Sod2 Superoxide dismutase [Mn], mitochondrial in Rattus norvegicus

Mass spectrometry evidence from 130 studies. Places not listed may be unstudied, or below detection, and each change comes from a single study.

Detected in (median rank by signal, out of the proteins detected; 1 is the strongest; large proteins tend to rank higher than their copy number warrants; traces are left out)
* bone marrow mesenchymal stromal cells: #75 of 7300 (1 study)
* atrial cardiomyocytes: #59 of 4400 (1 study)
* kidney tubules: #81 of 5900 (1 study)
* glomerulus: #94 of 6200 (1 study)
* NR8383 cells: #94 of 3700 (2 studies, 29 to 160)
* spinal cord: #120 of 5500 (4 studies, 100 to 160)
* nucleus accumbens: #170 of 5900 (2 studies, 110 to 230)
* cerebellar white matter: #170 of 4900 (1 study)
* intestinal fluid: #54 of 480 (1 study)
* cerebral cortex: #160 of 3900 (1 study)
* heart left ventricle: #150 of 3300 (5 studies, 140 to 350)
* kidney: #170 of 4000 (6 studies, 140 to 420)
* Sertoli cells: #180 of 4400 (1 study)
* spinal dorsal horn: #120 of 1700 (1 study)
* left ventricle: #210 of 5400 (1 study)
* spermatocytes: #190 of 4300 (1 study)
* cerebellum molecular layer: #220 of 5100 (1 study)
* brain: #180 of 3200 (9 studies, middle half 150 to 340)
* hippocampus: #210 of 4000 (11 studies, middle half 160 to 480)
* right atrium: #250 of 5700 (1 study)
* cochlea: #150 of 2000 (1 study)
* right ventricle: #190 of 3200 (2 studies, 140 to 240)
* heart: #160 of 2100 (14 studies, middle half 110 to 200)
* medial prefrontal cortex: #230 of 4500 (1 study)
* neocortex: #200 of 3300 (1 study)
* spermatids: #230 of 4200 (1 study)
* left atrium: #290 of 5600 (1 study)
* cultured neuronal cells: #310 of 6300 (1 study)
* NR8383 macrophages: #150 of 1300 (1 study)
* muscle: #160 of 1400 (1 study)
* submandibular gland: #300 of 4700 (1 study)
* liver: #270 of 3000 (14 studies, middle half 240 to 310)
* frontal cortex: #370 of 5800 (2 studies, 68 to 680)
* trigeminal ganglion: #370 of 4800 (1 study)
* medial amygdala: #370 of 4500 (1 study)
* lateral septum: #350 of 3800 (1 study)
* skeletal muscle: #290 of 2600 (2 studies, 190 to 400)
* skin: #160 of 780 (1 study)
* heart ventricle: #290 of 2100 (1 study)
* ovary: #310 of 2400 (1 study)
* primary hepatocytes: #290 of 2200 (1 study)
* INS-1E cells: #510 of 6300 (2 studies, 410 to 610)
* bronchoalveolar lavage fluid: #220 of 1100 (1 study)
* prostate: #410 of 3900 (1 study)
* gastrocnemius muscle: #130 of 400 (1 study)
* cardiomyocytes: #420 of 3500 (4 studies, 52 to 620)
* lung: #530 of 5100 (3 studies, 380 to 680)
* PC12 cells: #450 of 3700 (2 studies, 440 to 460)
* cardiomyocyte-neuron co-culture: #380 of 2500 (1 study)
* visual cortex: #360 of 1900 (1 study)
* testis: #460 of 3000 (4 studies, 330 to 590)
* liver microtissues: #260 of 880 (1 study)
* thymus: #550 of 3800 (1 study)
* INS-1 cells: #690 of 5000 (1 study)
* colon: #420 of 1800 (1 study)
* plantaris muscle: #340 of 1100 (1 study)
* neurointermediate lobe of pituitary: #880 of 7400 (2 studies, 780 to 980)
* INS-1 832/13 cells: #660 of 3200 (1 study)
* ependymal cells: #400 of 1100 (1 study)
* C6 cells: #360 of 770 (1 study)
* spleen: #670 of 2600 (1 study)
* retina: #360 of 690 (1 study)
* cortical neurons: #950 of 3300 (2 studies, 880 to 1000)
* blood: #620 of 1400 (1 study)
* biotube graft: #800 of 1600 (1 study)
* oligodendrocyte precursor cells: #1200 of 3400 (1 study)
* astrocytes: #970 of 2200 (2 studies, 160 to 1800)
* cardiac fibroblasts: #1100 of 2800 (1 study)
* primitive heart tube: #1900 of 7100 (1 study)
* RCS cells: #1400 of 3400 (1 study)
* heart primordium: #2300 of 7200 (1 study)

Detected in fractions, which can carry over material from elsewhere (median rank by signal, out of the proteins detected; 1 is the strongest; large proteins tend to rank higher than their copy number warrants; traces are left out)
* outer renal cortex, depleted of abundant proteins: #88 of 1500 (1 study)
* juxtamedullary renal cortex, depleted of abundant proteins: #88 of 1500 (1 study)
* INS-1E cells, membranes: #310 of 9300 (1 study)
* kidney, mitochondria: #97 of 810 (1 study)
* striatum, membranes: #180 of 2400 (1 study)
* right ventricle, mitochondria: #190 of 2500 (1 study)
* hippocampus, synaptosomes: #200 of 2100 (1 study)
* frontal cortex, synaptosomes: #400 of 6700 (1 study)
* neonatal ventricular myocytes, culture medium: #130 of 620 (1 study)
* NR8383 cells, culture medium: #170 of 780 (1 study)
* cardiomyocytes, membranes and myofilaments: #250 of 1500 (1 study)
* hippocampus, synaptoneurosomes: #450 of 3800 (1 study)
* prefrontal cortex, cytosol: #300 of 1200 (2 studies, 290 to 300)
* prefrontal cortex, non-synaptic mitochondria: #270 of 960 (1 study)
* liver, microsomes: #820 of 5400 (1 study)
* brain, synaptic vesicles: #680 of 3200 (1 study)
* cultured neurons, membranes: #640 of 2300 (1 study)
* INS-1E cells, nucleus: #1600 of 9300 (1 study)

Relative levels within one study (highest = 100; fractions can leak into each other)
* left ventricle 100, right ventricle 75, right atrium 61, left atrium 46
* heart 100, skeletal muscle 38, kidney 35, brain 28, down to spleen 5
* kidney 100, skeletal muscle 46, testis 28, lung 23
* kidney 100, brain 71, liver 68, testis 38
* angiotumoroids 100, microvascular fragment spheroids 98, tumor cell spheroids 10
* fractions of INS-1E cells: membranes 100, whole 64, nucleus 14, cytoplasm 4

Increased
* angiotumoroids of primary rat breast tumor cells co-cultured with adipose-derived microvascular fragments in low-attachment culture vs spheroids of primary rat breast tumor cells grown in low-attachment culture | angiotumoroid (tumor cells plus microvascular fragments) vs tumor cell spheroid | 8.4x (n=4)
* membrane-enriched fraction of rat L6 myoblast cell line differentiated into myotubes | 3 days of differentiation vs undifferentiated myoblasts | 2.2x (n=3)
* membrane-enriched fraction of rat L6 myoblast cell line differentiated into myotubes | 7-day myotubes vs undifferentiated myoblasts | 5.6x (n=3)
* rat PC12 cells (total cell lysate) | ATG5 knockout vs wild type | 13x (n=3)

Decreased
* neonatal rat ventricular myocytes in culture | Tbx18 transduction vs GFP transduction | 1.3x (n=5)
* secreted proteins in the culture medium of rat PC12 cells | VAMP7 knockout vs wild type | 3.9x (n=3)

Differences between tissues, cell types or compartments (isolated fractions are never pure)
* Rattus norvegicus brain | synaptic vesicle fraction vs synaptosome fraction | 17x lower (n=3)
* Rattus norvegicus | C6 glioma cells vs astrocytes | 2.3x lower (n=11)
* Rattus norvegicus | cardiac fibroblasts vs cardiomyocytes | 2.9x lower (n=3)
* femoral bone tissue of rats | defect callus with scaffold vs contralateral bone, diabetic rats, 42 days | 2.6x higher (n=4)
* femoral bone tissue of rats | defect callus with scaffold vs contralateral bone, diabetic rats, 21 days | 2x higher (n=4)
* Rattus norvegicus INS-1E cells | cytoplasm vs total lysate | 21x lower (n=3)
* Rattus norvegicus INS-1E cells | nucleus vs total lysate | 4.3x lower (n=3)
* Rattus norvegicus | kidney vs lung | 4.9x higher (n=8, technical repeats)
* Rattus norvegicus | tubules vs glomeruli, after ex vivo perifusion | 1.9x higher (n=3)
* heart tissue of rats | left atrium vs left ventricle | 2.1x lower (n=3)
* Rattus norvegicus | lung vs kidney | 4.5x lower (n=4)
* Rattus norvegicus | skeletal muscle vs liver, both fresh frozen | 2.4x higher (n=4)
* Rattus norvegicus | skeletal muscle vs heart | 2.2x lower (n=8, technical repeats)
* Rattus norvegicus | leg muscle vs kidney | 2x lower (n=4)
* Rattus norvegicus | testis vs liver, both fresh frozen | 2x lower (n=4)
* Rattus norvegicus | testis vs kidney | 3.4x lower (n=4)
* Rattus norvegicus | testis vs liver | 1.6x lower (n=3)